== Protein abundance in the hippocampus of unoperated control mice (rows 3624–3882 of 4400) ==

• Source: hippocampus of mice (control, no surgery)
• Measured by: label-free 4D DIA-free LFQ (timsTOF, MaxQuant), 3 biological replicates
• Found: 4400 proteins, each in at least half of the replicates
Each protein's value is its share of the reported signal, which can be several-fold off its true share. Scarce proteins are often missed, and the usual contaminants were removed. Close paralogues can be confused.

rank	symbol	accession	description	share (ppm)
3624	Tenm3	Q9WTS6	Teneurin-3	8.8
3625	Nlgn1	Q99K10	Neuroligin-1	8.8
3626	Rae1	Q8C570	mRNA export factor	8.8
3627	Wwox	Q91WL8	WW domain-containing oxidoreductase	8.8
3628	Tbc1d17	Q8BYH7	TBC1 domain family member 17	8.8
3629	Ier3ip1	Q9CR20	Immediate early response 3-interacting protein 1	8.7
3630	Smarca5	Q91ZW3	SWI/SNF-related matrix-associated actin-dependent regulator of chromatin subfamily A member 5	8.7
3631	Washc4	Q3UMB9	WASH complex subunit 4	8.7
3632	Rcn1	Q05186	Reticulocalbin-1	8.7
3633	Selenot	P62342	Thioredoxin reductase-like selenoprotein T	8.7
3634	Slc43a2	Q8CGA3	Large neutral amino acids transporter small subunit 4	8.7
3635	Ppp6r1	Q7TSI3	Serine/threonine-protein phosphatase 6 regulatory subunit 1	8.7
3636	Lsm6	P62313	U6 snRNA-associated Sm-like protein LSm6	8.7
3637	Nubpl	Q9CWD8	Iron-sulfur cluster transfer protein NUBPL	8.7
3638	Scaf4	Q7TSH6	SR-related and CTD-associated factor 4	8.7
3639	Memo1	Q91VH6	Protein MEMO1	8.7
3640	Smad4	P97471	Mothers against decapentaplegic homolog 4	8.7
3641	Fez1	Q8K0X8	Fasciculation and elongation protein zeta-1	8.6
3642	Serpinh1	P19324	Serpin H1	8.6
3643	Rmc1	Q8VC42	Regulator of MON1-CCZ1 complex	8.6
3644	Htra1	Q9R118	Serine protease HTRA1	8.6
3645	Grk3	Q3UYH7	G protein-coupled receptor kinase 3	8.6
3646	Slitrk1	Q810C1	SLIT and NTRK-like protein 1	8.6
3647	Usp19	Q3UJD6	Ubiquitin carboxyl-terminal hydrolase 19	8.5
3648	Mef2d/Mef2c/Mef2a	Q63943	Myocyte-specific enhancer factor 2D	8.5
3649	Commd10	Q8JZY2	COMM domain-containing protein 10	8.5
3650	Naa25	Q8BWZ3	N-alpha-acetyltransferase 25, NatB auxiliary subunit	8.5
3651	Mrpl15	Q9CPR5	Large ribosomal subunit protein uL15m	8.5
3652	Pja2	Q80U04	E3 ubiquitin-protein ligase Praja-2	8.5
3653	Nup214	Q80U93	Nuclear pore complex protein Nup214	8.5
3654	Atg9a	Q68FE2	Autophagy-related protein 9A	8.5
3655	Vps37b	Q8R0J7	Vacuolar protein sorting-associated protein 37B	8.5
3656	Scrg1	O88745	Scrapie-responsive protein 1	8.4
3657	Ppp4c	P97470	Serine/threonine-protein phosphatase 4 catalytic subunit	8.4
3658	Ace	P09470	Angiotensin-converting enzyme	8.4
3659	Tnpo1	Q8BFY9	Transportin-1	8.4
3660	Nlrx1	Q3TL44	NLR family member X1	8.4
3661	Trip12	G5E870	E3 ubiquitin-protein ligase TRIP12	8.4
3662	Gale	Q8R059	UDP-glucose 4-epimerase	8.4
3663	Napepld	Q8BH82	N-acyl-phosphatidylethanolamine-hydrolyzing phospholipase D	8.4
3664	Fdx2	Q9CPW2	Ferredoxin-2, mitochondrial	8.4
3665	Msi1	Q61474	RNA-binding protein Musashi homolog 1	8.4
3666	Arl6	O88848	ADP-ribosylation factor-like protein 6	8.4
3667	Cops7b	Q8BV13	COP9 signalosome complex subunit 7b	8.4
3668	Wars2	Q9CYK1	Tryptophan--tRNA ligase, mitochondrial	8.4
3669	Cyp51a1	Q8K0C4	Lanosterol 14-alpha demethylase	8.4
3670	Q3UE31	Q3UE31	Uncharacterized protein KIAA0930 homolog	8.4
3671	Rars2	Q3U186	Probable arginine--tRNA ligase, mitochondrial	8.4
3672	Ahi1	Q8K3E5	Jouberin	8.3
3673	Myo1c	Q9WTI7	Unconventional myosin-Ic	8.3
3674	Rtkn	Q8C6B2	Rhotekin	8.3
3675	Hdac4	Q6NZM9	Histone deacetylase 4	8.3
3676	Mtmr12	Q80TA6	Myotubularin-related protein 12	8.3
3677	Esyt1	Q3U7R1	Extended synaptotagmin-1	8.3
3678	Cers1	P27545	Ceramide synthase 1	8.3
3679	Dus3l	Q91XI1	tRNA-dihydrouridine(47) synthase [NAD(P)(+)]-like	8.3
3680	Lrrtm4/Lrrtm3	Q80XG9	Leucine-rich repeat transmembrane neuronal protein 4	8.2
3681	Mrpl39	Q9JKF7	Large ribosomal subunit protein mL39	8.2
3682	Erg28	Q9ERY9	Ergosterol biosynthetic protein 28 homolog	8.2
3683	Nanp	Q9CPT3	N-acylneuraminate-9-phosphatase	8.2
3684	Erlec1	Q8VEH8	Endoplasmic reticulum lectin 1	8.2
3685	Ppp1r8	Q8R3G1	Nuclear inhibitor of protein phosphatase 1	8.2
3686	Efnb1	P52795	Ephrin-B1	8.2
3687	Shisa9	Q9CZN4	Protein shisa-9	8.2
3688	Atp6ap2	Q9CYN9	Renin receptor	8.2
3689	Dusp15	Q8R4V2	Dual specificity protein phosphatase 15	8.2
3690	Nyap2	Q8BM65	Neuronal tyrosine-phosphorylated phosphoinositide-3-kinase adapter 2	8.2
3691	C1ql3	Q9ESN4	Complement C1q-like protein 3	8.2
3692	Spire1	Q52KF3	Protein spire homolog 1	8.2
3693	Cpsf1	Q9EPU4	Cleavage and polyadenylation specificity factor subunit 1	8.2
3694	Lrrfip2	Q91WK0	Leucine-rich repeat flightless-interacting protein 2	8.1
3695	Zc3hc1	Q80YV2	Zinc finger C3HC-type protein 1	8.1
3696	Ube2r2	Q6ZWZ2	Ubiquitin-conjugating enzyme E2 R2	8.1
3697	Nfix	P70257	Nuclear factor 1 X-type	8.1
3698	Tpm2	P58774	Tropomyosin beta chain	8.1
3699	Mrpl21	Q9D1N9	Large ribosomal subunit protein bL21m	8.1
3700	Fip1l1	Q9D824	Pre-mRNA 3'-end-processing factor FIP1	8
3701	Osgep	Q8BWU5	tRNA N6-adenosine threonylcarbamoyltransferase	8
3702	Hspa13	Q8BM72	Heat shock 70 kDa protein 13	8
3703	Ufsp2	Q99K23	Ufm1-specific protease 2	8
3704	Rims2	Q9EQZ7	Regulating synaptic membrane exocytosis protein 2	8
3705	Hecw2	Q6I6G8	E3 ubiquitin-protein ligase HECW2	8
3706	Lrba	Q9ESE1	Lipopolysaccharide-responsive and beige-like anchor protein	8
3707	Shoc2	O88520	Leucine-rich repeat protein SHOC-2	8
3708	Znfx1	Q8R151	NFX1-type zinc finger-containing protein 1	8
3709	Ipo11	Q8K2V6	Importin-11	7.9
3710	Mertk	Q60805	Tyrosine-protein kinase Mer	7.9
3711	Zw10	O54692	Centromere/kinetochore protein zw10 homolog	7.9
3712	Tmcc1	Q69ZZ6	Transmembrane and coiled-coil domains protein 1	7.9
3713	Dennd11	Q3UHG7	DENN domain-containing protein 11	7.9
3714	Ctsf	Q9R013	Cathepsin F	7.9
3715	Cntnap4	Q99P47	Contactin-associated protein-like 4	7.9
3716	Bnip1	Q6QD59	Vesicle transport protein SEC20	7.9
3717	Cd38	P56528	ADP-ribosyl cyclase/cyclic ADP-ribose hydrolase 1	7.9
3718	Dennd1a	Q8K382	DENN domain-containing protein 1A	7.8
3719	Htatsf1	Q8BGC0	17S U2 SnRNP complex component HTATSF1	7.8
3720	Ccdc43	Q9CR29	Coiled-coil domain-containing protein 43	7.8
3721	Ppox	P51175	Protoporphyrinogen oxidase	7.8
3722	Naa30	Q8CES0	N-alpha-acetyltransferase 30	7.8
3723	Zc3h15	Q3TIV5	Zinc finger CCCH domain-containing protein 15	7.8
3724	Gfra1	P97785	GDNF family receptor alpha-1	7.7
3725	Ostf1	Q62422	Osteoclast-stimulating factor 1	7.7
3726	Cnnm3	Q32NY4	Metal transporter CNNM3	7.7
3727	Ccdc25	Q78PG9	Coiled-coil domain-containing protein 25	7.7
3728	Arhgef1	Q61210	Rho guanine nucleotide exchange factor 1	7.7
3729	Ppm1l	Q8BHN0	Protein phosphatase 1L	7.7
3730	Hmga1	P17095	High mobility group protein HMG-I/HMG-Y	7.7
3731	Ndufaf5	A2APY7	Arginine-hydroxylase NDUFAF5, mitochondrial	7.7
3732	Maip1	Q8BHE8	m-AAA protease-interacting protein 1, mitochondrial	7.7
3733	Sf3a2	Q62203	Splicing factor 3A subunit 2	7.6
3734	Daglb	Q91WC9	Diacylglycerol lipase-beta	7.6
3735	Zc3h18	Q0P678	Zinc finger CCCH domain-containing protein 18	7.6
3736	Tpmt	O55060	Thiopurine S-methyltransferase	7.6
3737	Elp4	Q9ER73	Elongator complex protein 4	7.6
3738	Znf512	Q69Z99	Zinc finger protein 512	7.6
3739	Clstn3	Q99JH7	Calsyntenin-3	7.6
3740	Hexa	P29416	Beta-hexosaminidase subunit alpha	7.6
3741	Mycbp	Q9EQS3	c-Myc-binding protein	7.6
3742	Pdcd4	Q61823	Programmed cell death protein 4	7.6
3743	Slc1a1	P51906	Excitatory amino acid transporter 3	7.6
3744	Nsg1	Q62092	Neuronal vesicle trafficking-associated protein 1	7.6
3745	Scrn2	Q8VCA8	Secernin-2	7.6
3746	Poglut1	Q8BYB9	Protein O-glucosyltransferase 1	7.6
3747	Tusc2	Q9WVF8	Tumor suppressor candidate 2	7.5
3748	Elmo1	Q8BPU7	Engulfment and cell motility protein 1	7.5
3749	Iqcb1	Q8BP00	IQ calmodulin-binding motif-containing protein 1	7.5
3750	Plekhg5	Q66T02	Pleckstrin homology domain-containing family G member 5	7.5
3751	Ift22	Q9DAI2	Intraflagellar transport protein 22 homolog	7.5
3752	Cfdp1	O88271	Craniofacial development protein 1	7.5
3753	Fads2	Q9Z0R9	Acyl-CoA 6-desaturase	7.5
3754	Slc25a42	Q8R0Y8	Mitochondrial coenzyme A transporter SLC25A42	7.5
3755	Abca2	P41234	ATP-binding cassette sub-family A member 2	7.5
3756	Itpk1	Q8BYN3	Inositol-tetrakisphosphate 1-kinase	7.5
3757	Tp53rkb	Q99PW4	EKC/KEOPS complex subunit Tp53rkb	7.5
3758	Clic6	Q8BHB9	Chloride intracellular channel protein 6	7.5
3759	Guf1	Q8C3X4	Translation factor Guf1, mitochondrial	7.5
3760	Ccdc124	Q9D8X2	Coiled-coil domain-containing protein 124	7.4
3761	Zfand2b	Q91X58	AN1-type zinc finger protein 2B	7.4
3762	Smpd1	Q04519	Sphingomyelin phosphodiesterase	7.4
3763	Map9	Q3TRR0	Microtubule-associated protein 9	7.4
3764	Nat8l	Q3UGX3	N-acetylaspartate synthetase	7.4
3765	Ctps2	P70303	CTP synthase 2	7.4
3766	Pde12	Q3TIU4	2',5'-phosphodiesterase 12	7.4
3767	Ntng2	Q8R4F1	Netrin-G2	7.4
3768	Extl2	Q9ES89	Exostosin-like 2	7.3
3769	Atp11c	Q9QZW0	Phospholipid-transporting ATPase 11C	7.3
3770	Ncoa5	Q91W39	Nuclear receptor coactivator 5	7.3
3771	Pla2g6	P97819	85/88 kDa calcium-independent phospholipase A2	7.3
3772	Fnbp1l	Q8K012	Formin-binding protein 1-like	7.3
3773	Mrpl47	Q8K2Y7	Large ribosomal subunit protein uL29m	7.3
3774	Usp10	P52479	Ubiquitin carboxyl-terminal hydrolase 10	7.3
3775	Alg11	Q3TZM9	GDP-Man:Man(3)GlcNAc(2)-PP-Dol alpha-1,2-mannosyltransferase	7.3
3776	Hax1	O35387	HCLS1-associated protein X-1	7.3
3777	Commd8	Q9CZG3	COMM domain-containing protein 8	7.3
3778	Mlip	Q5FW52	Muscular LMNA-interacting protein	7.3
3779	Kcnc3	Q63959	Voltage-gated potassium channel KCNC3	7.2
3780	Gtf2f1	Q3THK3	General transcription factor IIF subunit 1	7.2
3781	Maged1	Q9QYH6	Melanoma-associated antigen D1	7.2
3782	Mrpl2	Q9D773	Large ribosomal subunit protein uL2m	7.2
3783	Cx3cl1	O35188	Fractalkine	7.2
3784	Epha7	Q61772	Ephrin type-A receptor 7	7.2
3785	Mia2	Q91ZV0	Melanoma inhibitory activity protein 2	7.2
3786	Lars2	Q8VDC0	Probable leucine--tRNA ligase, mitochondrial	7.2
3787	Tubgcp3	P58854	Gamma-tubulin complex component 3	7.2
3788	Pds5b	Q4VA53	Sister chromatid cohesion protein PDS5 homolog B	7.1
3789	Hddc2	Q3SXD3	5'-deoxynucleotidase HDDC2	7.1
3790	Mrps18b	Q99N84	Small ribosomal subunit protein mS40	7.1
3791	Ldah	Q8BVA5	Lipid droplet-associated hydrolase	7.1
3792	Map4k3	Q99JP0	Mitogen-activated protein kinase kinase kinase kinase 3	7.1
3793	Tbck	Q8BM85	TBC domain-containing protein kinase-like protein	7.1
3794	Porcn	Q9JJJ7	Protein-serine O-palmitoleoyltransferase porcupine	7.1
3795	Gh1	P06880	Somatotropin	7.1
3796	Lzts1	P60853	Leucine zipper putative tumor suppressor 1	7.1
3797	Ccm2	Q8K2Y9	Cerebral cavernous malformations protein 2 homolog	7.1
3798	Abhd3	Q91ZH7	Phospholipase ABHD3	7.1
3799	Peak1	Q69Z38	Inactive tyrosine-protein kinase PEAK1	7
3800	Lama1	P19137	Laminin subunit alpha-1	7
3801	Plcb3	P51432	1-phosphatidylinositol 4,5-bisphosphate phosphodiesterase beta-3	7
3802	Trappc2	Q9CQP2	Trafficking protein particle complex subunit 2	7
3803	Thtpa	Q8JZL3	Thiamine-triphosphatase	7
3804	Frmd8	Q3UFK8	FERM domain-containing protein 8	7
3805	Ddrgk1	Q80WW9	DDRGK domain-containing protein 1	7
3806	Ctsa	P16675	Lysosomal protective protein	7
3807	Myl9	Q9CQ19	Myosin regulatory light polypeptide 9	7
3808	Sdf2	Q9DCT5	Stromal cell-derived factor 2	7
3809	Lgmn	O89017	Legumain	6.9
3810	Plbd2	Q3TCN2	Putative phospholipase B-like 2	6.9
3811	Son	Q9QX47	Protein SON	6.9
3812	Nsg2	P47759	Neuronal vesicle trafficking-associated protein 2	6.9
3813	Xkr4	Q5GH67	XK-related protein 4	6.9
3814	Ube2j1	Q9JJZ4	Ubiquitin-conjugating enzyme E2 J1	6.9
3815	Fbxo6	Q9QZN4	F-box only protein 6	6.9
3816	Mindy1	Q76LS9	Ubiquitin carboxyl-terminal hydrolase MINDY-1	6.9
3817	Akap8l	Q9R0L7	A-kinase anchor protein 8-like	6.9
3818	Cptp	Q8BS40	Ceramide-1-phosphate transfer protein	6.9
3819	Snw1	Q9CSN1	SNW domain-containing protein 1	6.8
3820	Luc7l3	Q5SUF2	Luc7-like protein 3	6.8
3821	Stau1	Q9Z108	Double-stranded RNA-binding protein Staufen homolog 1	6.8
3822	Rtn4rl2	Q7M6Z0	Reticulon-4 receptor-like 2	6.8
3823	Cox15	Q8BJ03	Heme A synthase COX15	6.8
3824	Il1rapl1	P59823	Interleukin-1 receptor accessory protein-like 1	6.8
3825	Bckdhb	Q6P3A8	2-oxoisovalerate dehydrogenase subunit beta, mitochondrial	6.8
3826	Otud6b	Q8K2H2	Deubiquitinase OTUD6B	6.8
3827	Ttpal	Q9D3D0	Alpha-tocopherol transfer protein-like	6.8
3828	Pgm2	Q7TSV4	Phosphopentomutase	6.8
3829	Srsf10	Q9R0U0	Serine/arginine-rich splicing factor 10	6.7
3830	Pin4	Q9CWW6	Peptidyl-prolyl cis-trans isomerase NIMA-interacting 4	6.7
3831	Fgf1	P61148	Fibroblast growth factor 1	6.7
3832	Cars2	Q8BYM8	Probable cysteine--tRNA ligase, mitochondrial	6.7
3833	Dcun1d2	Q8BZJ7	DCN1-like protein 2	6.7
3834	Nup88	Q8CEC0	Nuclear pore complex protein Nup88	6.7
3835	Rgs10	Q9CQE5	Regulator of G-protein signaling 10	6.7
3836	Ublcp1	Q8BGR9	Ubiquitin-like domain-containing CTD phosphatase 1	6.7
3837	Lrp1b	Q9JI18	Low-density lipoprotein receptor-related protein 1B	6.7
3838	Pon2	Q62086	Serum paraoxonase/arylesterase 2	6.7
3839	Dkk3	Q9QUN9	Dickkopf-related protein 3	6.7
3840	Klc4	Q9DBS5	Kinesin light chain 4	6.6
3841	Sez6	Q7TSK2	Seizure protein 6	6.6
3842	Ampd3	O08739	AMP deaminase 3	6.6
3843	Lyrm7	Q9DA03	Complex III assembly factor LYRM7	6.6
3844	Snx32	Q80ZJ7	Sorting nexin-32	6.6
3845	Atp8a2	P98200	Phospholipid-transporting ATPase IB	6.6
3846	Gprasp2	Q8BUY8	G-protein coupled receptor-associated sorting protein 2	6.5
3847	Ap3b1	Q9Z1T1	AP-3 complex subunit beta-1	6.5
3848	Xab2	Q9DCD2	Pre-mRNA-splicing factor SYF1	6.5
3849	Dnajb12	Q9QYI4	DnaJ homolog subfamily B member 12	6.5
3850	Tbr1	Q64336	T-box brain protein 1	6.5
3851	Gemin5	Q8BX17	Gem-associated protein 5	6.5
3852	Mta3	Q924K8	Metastasis-associated protein MTA3	6.5
3853	Stk4/Stk3	Q9JI11	Serine/threonine-protein kinase 4	6.5
3854	Cpne8	Q9DC53	Copine-8	6.5
3855	Rgs20	Q9QZB1	Regulator of G-protein signaling 20	6.5
3856	Gpaa1	Q9WTK3	GPI-anchor transamidase component GPAA1	6.5
3857	Ap1s2	Q9DB50	AP-1 complex subunit sigma-2	6.5
3858	Commd5	Q8R395	COMM domain-containing protein 5	6.4
3859	Znf428	Q8C1M2	Zinc finger protein 428	6.4
3860	Bckdk	O55028	Branched-chain alpha-ketoacid dehydrogenase kinase	6.4
3861	Grid1	Q61627	Glutamate receptor ionotropic, delta-1	6.4
3862	Q9D7E4	Q9D7E4	UPF0449 protein C19orf25 homolog	6.4
3863	Plppr3	Q7TPB0	Phospholipid phosphatase-related protein type 3	6.4
3864	Tpd52l1	O54818	Tumor protein D53	6.4
3865	Supt16h	Q920B9	FACT complex subunit SPT16	6.4
3866	Yif1b	Q9CX30	Protein YIF1B	6.4
3867	Bsdc1	Q80Y55	BSD domain-containing protein 1	6.3
3868	Fuom	Q8R2K1	Fucose mutarotase	6.3
3869	Retreg3	Q9CQV4	Reticulophagy regulator 3	6.3
3870	Adhfe1	Q8R0N6	Hydroxyacid-oxoacid transhydrogenase, mitochondrial	6.3
3871	Csk	P41241	Tyrosine-protein kinase CSK	6.3
3872	Smad2/Smad3	Q62432	Mothers against decapentaplegic homolog 2	6.3
3873	Grm4	Q68EF4	Metabotropic glutamate receptor 4	6.3
3874	Gabra2	P26048	Gamma-aminobutyric acid receptor subunit alpha-2	6.3
3875	Ik	Q9Z1M8	Protein Red	6.3
3876	Cast	P51125	Calpastatin	6.3
3877	Map4k4	P97820	Mitogen-activated protein kinase kinase kinase kinase 4	6.3
3878	Ighm	P01872	Immunoglobulin heavy constant mu	6.3
3879	Gfod1	Q3UHD2	Glucose-fructose oxidoreductase domain-containing protein 1	6.3
3880	Znf148	Q61624	Zinc finger protein 148	6.3
3881	Ntaq1	Q80WB5	Protein N-terminal glutamine amidohydrolase	6.3
3882	Cdc37l1	Q9CZP7	Hsp90 co-chaperone Cdc37-like 1	6.3